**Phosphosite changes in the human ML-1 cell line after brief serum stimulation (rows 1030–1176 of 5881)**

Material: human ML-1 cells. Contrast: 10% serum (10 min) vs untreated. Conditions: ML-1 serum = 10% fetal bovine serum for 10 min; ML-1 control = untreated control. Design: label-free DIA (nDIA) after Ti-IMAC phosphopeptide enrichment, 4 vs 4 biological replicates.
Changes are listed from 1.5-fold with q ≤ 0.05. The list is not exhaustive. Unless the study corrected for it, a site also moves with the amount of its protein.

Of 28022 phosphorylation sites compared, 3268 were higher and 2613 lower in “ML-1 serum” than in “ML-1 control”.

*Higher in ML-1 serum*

| gene | residue | accession | protein | fold change | consistent replicates |
| --- | --- | --- | --- | --- | --- |
| PARD6B | S134 | Q9BYG5 | Partitioning defective 6 homolog beta | 14-fold | 4/4 |
| CHD9 | T2113 | Q3L8U1 | Chromodomain-helicase-DNA-binding protein 9 | 14-fold | 4/4 |
| ZNF205 | S94 | O95201 | Transcriptional repressor RHIT | 13-fold | 4/4 |
| ZFC3H1 | S948 | O60293 | Zinc finger C3H1 domain-containing protein | 13-fold | 4/4 |
| ATG2A | S1327 | Q2TAZ0 | Autophagy-related protein 2 homolog A | 13-fold | 4/4 |
| PRDM16 | S475 | Q9HAZ2 | Histone-lysine N-methyltransferase PRDM16 | 13-fold | 4/4 |
| DIP2A | S154 | Q14689 | Disco-interacting protein 2 homolog A | 13-fold | 4/4 |
| USP24 | S1132 | Q9UPU5 | Ubiquitin carboxyl-terminal hydrolase 24 | 13-fold | 4/4 |
| MSANTD3 | S96 | Q96H12 | Myb/SANT-like DNA-binding domain-containing protein 3 | 13-fold | 4/4 |
| USP36 | S756 | Q9P275 | Ubiquitin carboxyl-terminal hydrolase 36 | 13-fold | 4/4 |
| WTIP | S422 | A6NIX2 | Wilms tumor protein 1-interacting protein | 13-fold | 4/4 |
| PACS1 | S320 | Q6VY07 | Phosphofurin acidic cluster sorting protein 1 | 13-fold | 4/4 |
| ZNF692 | S251 | Q9BU19 | Zinc finger protein 692 | 13-fold | 4/4 |
| KCMF1 | Y188 | Q9P0J7 | E3 ubiquitin-protein ligase KCMF1 | 13-fold | 4/4 |
| RAB3GAP1 | S379 | Q15042 | Rab3 GTPase-activating protein catalytic subunit | 13-fold | 4/4 |
| SHC3 | S14 | Q92529 | SHC-transforming protein 3 | 13-fold | 4/4 |
| AHNAK | S5884 | Q09666 | Neuroblast differentiation-associated protein AHNAK | 13-fold | 4/4 |
| HSF1 | S121 | Q00613 | Heat shock factor protein 1 | 13-fold | 4/4 |
| SIPA1L3 | T1069 | O60292 | Signal-induced proliferation-associated 1-like protein 3 | 13-fold | 4/4 |
| FAM171B | S700 | Q6P995 | Protein FAM171B | 13-fold | 4/4 |
| MYBBP1A | S917 | Q9BQG0 | Myb-binding protein 1A | 13-fold | 4/4 |
| STRN4 | T377 | Q9NRL3 | Striatin-4 | 13-fold | 4/4 |
| LPP | S28 | Q93052 | Lipoma-preferred partner | 13-fold | 4/4 |
| SRRT | S136 | Q9BXP5 | Serrate RNA effector molecule homolog | 13-fold | 4/4 |
| SIPA1L3 | S1433 | O60292 | Signal-induced proliferation-associated 1-like protein 3 | 13-fold | 4/4 |
| PSMB4 | S26 | P28070 | Proteasome subunit beta type-4 | 13-fold | 4/4 |
| FRS2 | S354 | Q8WU20 | Fibroblast growth factor receptor substrate 2 | 13-fold | 4/4 |
| IRF2BP2 | S318 | Q7Z5L9 | Interferon regulatory factor 2-binding protein 2 | 13-fold | 4/4 |
| LBHD1 | S277 | Q9BQE6 | LBH domain-containing protein 1 | 13-fold | 4/4 |
| KMT2C | S3371 | Q8NEZ4 | Histone-lysine N-methyltransferase 2C | 13-fold | 4/4 |
| ENAH | T119 | Q8N8S7 | Protein enabled homolog | 13-fold | 4/4 |
| JUND | T71 | P17535 | Transcription factor JunD | 13-fold | 4/4 |
| ZEB1 | S342 | P37275 | Zinc finger E-box-binding homeobox 1 | 13-fold | 4/4 |
| ASH1L | T1628 | Q9NR48 | Histone-lysine N-methyltransferase ASH1L | 13-fold | 4/4 |
| SART1 | T430 | O43290 | U4/U6.U5 tri-snRNP-associated protein 1 | 13-fold | 4/4 |
| SZT2 | T2289 | Q5T011 | KICSTOR complex protein SZT2 | 13-fold | 4/4 |
| IPO7 | S1020 | O95373 | Importin-7 | 12-fold | 4/4 |
| FBRS | S447 | Q9HAH7 | Probable fibrosin-1 | 12-fold | 4/4 |
| NUP153 | S614 | P49790 | Nuclear pore complex protein Nup153 | 12-fold | 4/4 |
| NDRG1 | S333 | Q92597 | Protein NDRG1 | 12-fold | 4/4 |
| PPFIA1 | T774 | Q13136 | Liprin-alpha-1 | 12-fold | 4/4 |
| KAT6A | S1089 | Q92794 | Histone acetyltransferase KAT6A | 12-fold | 4/4 |
| RPS6KA3 | Y580 | P51812 | Ribosomal protein S6 kinase alpha-3 | 12-fold | 4/4 |
| NUFIP2 | S404 | Q7Z417 | FMR1-interacting protein NUFIP2 | 12-fold | 4/4 |
| SNUPN | S329 | O95149 | Snurportin-1 | 12-fold | 4/4 |
| RPAP2 | S352 | Q8IXW5 | Putative RNA polymerase II subunit B1 CTD phosphatase RPAP2 | 12-fold | 4/4 |
| SCRN1 | T195 | Q12765 | Secernin-1 | 12-fold | 4/4 |
| HECTD1 | S1345 | Q9ULT8 | E3 ubiquitin-protein ligase HECTD1 | 12-fold | 4/4 |
| SRP68 | S267 | Q9UHB9 | Signal recognition particle subunit SRP68 | 12-fold | 4/4 |
| MAP3K7 | S375 | O43318 | Mitogen-activated protein kinase kinase kinase 7 | 12-fold | 4/4 |
| EIF2B1 | S149 | Q14232 | Translation initiation factor eIF2B subunit alpha | 12-fold | 4/4 |
| FARP1 | S1038 | Q9Y4F1 | FERM, ARHGEF and pleckstrin domain-containing protein 1 | 12-fold | 4/4 |
| PAK3 | S227 | O75914 | Serine/threonine-protein kinase PAK 3 | 12-fold | 4/4 |
| VEZT | S617 | Q9HBM0 | Vezatin | 12-fold | 4/4 |
| ARID1A | S604 | O14497 | AT-rich interactive domain-containing protein 1A | 12-fold | 4/4 |
| PIKFYVE | S291 | Q9Y2I7 | 1-phosphatidylinositol 3-phosphate 5-kinase | 12-fold | 4/4 |
| NBN | T497 | O60934 | Nibrin | 12-fold | 4/4 |
| MAPK1 | T185 | P28482 | Mitogen-activated protein kinase 1 | 12-fold | 4/4 |
| FBRSL1 | S487 | Q9HCM7 | Fibrosin-1-like protein | 12-fold | 4/4 |
| LRP12 | S534 | Q9Y561 | Low-density lipoprotein receptor-related protein 12 | 12-fold | 4/4 |
| YAP1 | S403 | P46937 | Transcriptional coactivator YAP1 | 12-fold | 4/4 |
| SETD1B | T1558 | Q9UPS6 | Histone-lysine N-methyltransferase SETD1B | 12-fold | 4/4 |
| RRP1B | S736 | Q14684 | Ribosomal RNA processing protein 1 homolog B | 12-fold | 4/4 |
| RAPGEF2 | T1402 | Q9Y4G8 | Rap guanine nucleotide exchange factor 2 | 12-fold | 4/4 |
| POLD4 | T8 | Q9HCU8 | DNA polymerase delta subunit 4 | 12-fold | 4/4 |
| MKNK1 | T385 | Q9BUB5 | MAP kinase-interacting serine/threonine-protein kinase 1 | 12-fold | 4/4 |
| ZSCAN25 | S300 | Q6NSZ9 | Zinc finger and SCAN domain-containing protein 25 | 12-fold | 4/4 |
| MDFIC | S146 | Q9P1T7 | MyoD family inhibitor domain-containing protein | 12-fold | 4/4 |
| HDAC7 | S507 | Q8WUI4 | Histone deacetylase 7 | 12-fold | 4/4 |
| PRKD3 | S13 | O94806 | Serine/threonine-protein kinase D3 | 12-fold | 4/4 |
| PHACTR4 | S147 | Q8IZ21 | Phosphatase and actin regulator 4 | 12-fold | 4/4 |
| HNRNPH1 | S368 | P31943 | Heterogeneous nuclear ribonucleoprotein H | 12-fold | 4/4 |
| PLEKHH3 | S76 | Q7Z736 | Pleckstrin homology domain-containing family H member 3 | 12-fold | 4/4 |

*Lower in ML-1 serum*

| gene | site | accession | protein name | fold change | consistent replicates |
| --- | --- | --- | --- | --- | --- |
| ABL1 | S808 | P00519 | Tyrosine-protein kinase ABL1 | 12-fold | 4/4 |
| JUP | S28 | P14923 | Junction plakoglobin | 12-fold | 4/4 |
| GAS2L1 | S297 | Q99501 | GAS2-like protein 1 | 12-fold | 4/4 |
| PLEKHS1 | S170 | Q5SXH7 | Pleckstrin homology domain-containing family S member 1 | 12-fold | 4/4 |
| ESAM | S315 | Q96AP7 | Endothelial cell-selective adhesion molecule | 12-fold | 4/4 |
| DAXX | S668 | Q9UER7 | Death domain-associated protein 6 | 12-fold | 4/4 |
| KAT7 | S216 | O95251 | Histone acetyltransferase KAT7 | 12-fold | 4/4 |
| RAD9A | S328 | Q99638 | Cell cycle checkpoint control protein RAD9A | 12-fold | 4/4 |
| NFATC2 | S217 | Q13469 | Nuclear factor of activated T-cells, cytoplasmic 2 | 12-fold | 4/4 |
| FOSL2 | S320 | P15408 | Fos-related antigen 2 | 12-fold | 4/4 |
| OTUD4 | S1024 | Q01804 | OTU domain-containing protein 4 | 12-fold | 4/4 |
| ARHGEF40 | S1433 | Q8TER5 | Rho guanine nucleotide exchange factor 40 | 12-fold | 4/4 |
| MICALL1 | S484 | Q8N3F8 | MICAL-like protein 1 | 11-fold | 4/4 |
| CGNL1 | S300 | Q0VF96 | Cingulin-like protein 1 | 11-fold | 4/4 |
| STAU1 | S278 | O95793 | Double-stranded RNA-binding protein Staufen homolog 1 | 11-fold | 4/4 |
| OTUD7B | S745 | Q6GQQ9 | OTU domain-containing protein 7B | 11-fold | 4/4 |
| HEATR6 | S336 | Q6AI08 | HEAT repeat-containing protein 6 | 11-fold | 4/4 |
| AFDN | S1512 | P55196 | Afadin | 11-fold | 4/4 |
| FHOD1 | S486 | Q9Y613 | FH1/FH2 domain-containing protein 1 | 11-fold | 4/4 |
| NCKAP5L | S451 | Q9HCH0 | Nck-associated protein 5-like | 11-fold | 4/4 |
| UVRAG | Y516 | Q9P2Y5 | UV radiation resistance-associated gene protein | 11-fold | 4/4 |
| RBM14 | Y237 | Q96PK6 | RNA-binding protein 14 | 11-fold | 4/4 |
| PSD3 | S562 | Q9NYI0 | PH and SEC7 domain-containing protein 3 | 11-fold | 4/4 |
| MAFK | S25 | O60675 | Transcription factor MafK | 11-fold | 4/4 |
| ZDHHC8 | S675 | Q9ULC8 | Palmitoyltransferase ZDHHC8 | 11-fold | 4/4 |
| FKBP5 | S13 | Q13451 | Peptidyl-prolyl cis-trans isomerase FKBP5 | 11-fold | 4/4 |
| MMGT1 | S110 | Q8N4V1 | ER membrane protein complex subunit 5 | 11-fold | 4/4 |
| USP10 | T263 | Q14694 | Ubiquitin carboxyl-terminal hydrolase 10 | 11-fold | 4/4 |
| MRPL16 | S38 | Q9NX20 | Large ribosomal subunit protein uL16m | 11-fold | 4/4 |
| CUL7 | T1115 | Q14999 | Cullin-7 | 11-fold | 4/4 |
| SHROOM2 | S158 | Q13796 | Protein Shroom2 | 11-fold | 4/4 |
| PSRC1 | S175 | Q6PGN9 | Proline/serine-rich coiled-coil protein 1 | 11-fold | 4/4 |
| PAX8 | S217 | Q06710 | Paired box protein Pax-8 | 11-fold | 4/4 |
| TJP2 | S1031 | Q9UDY2 | Tight junction protein 2 | 11-fold | 4/4 |
| TSPYL5 | T128 | Q86VY4 | Testis-specific Y-encoded-like protein 5 | 11-fold | 4/4 |
| RPS6KA1 | S363 | Q15418 | Ribosomal protein S6 kinase alpha-1 | 11-fold | 4/4 |
| DNAJB2 | T299 | P25686 | DnaJ homolog subfamily B member 2 | 11-fold | 4/4 |
| CCNL2 | S25 | Q96S94 | Cyclin-L2 | 10-fold | 4/4 |
| RABEP1 | S410 | Q15276 | Rab GTPase-binding effector protein 1 | 10-fold | 4/4 |
| PLEC | Y4668 | Q15149 | Plectin | 10-fold | 4/4 |
| CAMSAP2 | S439 | Q08AD1 | Calmodulin-regulated spectrin-associated protein 2 | 10-fold | 4/4 |
| SERINC1 | T345 | Q9NRX5 | Serine incorporator 1 | 10-fold | 4/4 |
| MAST2 | S1660 | Q6P0Q8 | Microtubule-associated serine/threonine-protein kinase 2 | 10-fold | 4/4 |
| SOCS6 | S165 | O14544 | Suppressor of cytokine signaling 6 | 10-fold | 4/4 |
| SLC3A2 | S129 | P08195 | Amino acid transporter heavy chain SLC3A2 | 10-fold | 4/4 |
| ING5 | S118 | Q8WYH8 | Inhibitor of growth protein 5 | 10-fold | 4/4 |
| AHNAK2 | S2666 | Q8IVF2 | Protein AHNAK2 | 10-fold | 4/4 |
| CHAF1A | T865 | Q13111 | Chromatin assembly factor 1 subunit A | 10-fold | 4/4 |
| REPS1 | T473 | Q96D71 | RalBP1-associated Eps domain-containing protein 1 | 10-fold | 4/4 |
| ATXN2 | S814 | Q99700 | Ataxin-2 | 10-fold | 4/4 |
| NAV2 | S860 | Q8IVL1 | Neuron navigator 2 | 10-fold | 4/4 |
| LARP1 | T865 | Q6PKG0 | La-related protein 1 | 10-fold | 4/4 |
| CARMIL2 | S1246 | Q6F5E8 | Capping protein, Arp2/3 and myosin-I linker protein 2 | 10-fold | 4/4 |
| CREBBP | S976 | Q92793 | CREB-binding protein | 10-fold | 4/4 |
| NEK1 | S436 | Q96PY6 | Serine/threonine-protein kinase Nek1 | 10-fold | 4/4 |
| TMEM139 | S155 | Q8IV31 | Transmembrane protein 139 | 10-fold | 4/4 |
| FAM171A1 | S511 | Q5VUB5 | Protein FAM171A1 | 10-fold | 4/4 |
| ANXA2 | S184 | P07355 | Annexin A2 | 10-fold | 4/4 |
| CBLL1 | T294 | Q75N03 | E3 ubiquitin-protein ligase Hakai | 9.9-fold | 4/4 |
| RPL4 | S233 | P36578 | Large ribosomal subunit protein uL4 | 9.8-fold | 4/4 |
| CNNM1 | T821 | Q9NRU3 | Metal transporter CNNM1 | 9.7-fold | 4/4 |
| MAP4K4 | S523 | O95819 | Mitogen-activated protein kinase kinase kinase kinase 4 | 9.7-fold | 4/4 |
| ARFGEF2 | S214 | Q9Y6D5 | Brefeldin A-inhibited guanine nucleotide-exchange protein 2 | 9.7-fold | 4/4 |
| RHBDF2 | S166 | Q6PJF5 | Inactive rhomboid protein 2 | 9.7-fold | 4/4 |
| REPS1 | S562 | Q96D71 | RalBP1-associated Eps domain-containing protein 1 | 9.7-fold | 4/4 |
| RIOK2 | S382 | Q9BVS4 | Serine/threonine-protein kinase RIO2 | 9.6-fold | 4/4 |
| OTUD4 | S1023 | Q01804 | OTU domain-containing protein 4 | 9.6-fold | 4/4 |
| SCRIB | S1353 | Q14160 | Protein scribble homolog | 9.6-fold | 4/4 |
| VDAC1 | S215 | P21796 | Non-selective voltage-gated ion channel VDAC1 | 9.6-fold | 4/4 |
| ELK3 | S245 | P41970 | ETS domain-containing protein Elk-3 | 9.6-fold | 4/4 |
| FRY | S527 | Q5TBA9 | Protein furry homolog | 9.5-fold | 4/4 |
| MLXIP | S640 | Q9HAP2 | MLX-interacting protein | 9.5-fold | 4/4 |
| AHNAK2 | S1181 | Q8IVF2 | Protein AHNAK2 | 9.5-fold | 4/4 |
| BANK1 | T674 | Q8NDB2 | B-cell scaffold protein with ankyrin repeats | 9.4-fold | 4/4 |